Human A375 melanoma cells exposed to melanoma-conditioned medium versus untreated

A375 melanoma cells were incubated for 24 hours in medium containing 20% conditioned medium collected from A375 cells grown serum-free, which exposes them to their own secreted factors (autocrine or self-stimulation). They were compared with A375 cells cultured without conditioned medium. Whole-cell lysates were analysed by label-free proteomics.

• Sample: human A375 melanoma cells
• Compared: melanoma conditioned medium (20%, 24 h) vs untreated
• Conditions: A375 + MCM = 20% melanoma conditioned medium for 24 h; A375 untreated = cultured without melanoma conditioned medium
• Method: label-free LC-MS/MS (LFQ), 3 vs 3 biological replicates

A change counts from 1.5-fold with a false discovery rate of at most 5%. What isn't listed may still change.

Of 1466 proteins tested, none was higher and 1 lower in “A375 + MCM” than in “A375 untreated”.

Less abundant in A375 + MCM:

| gene | fold | consistent replicates |
| --- | --- | --- |
| SRP14 | 2.2× | 3/3 |

Self-stimulation changed few proteins beyond the strict threshold. The small signal recognition particle subunit SRP14 was reduced about twofold.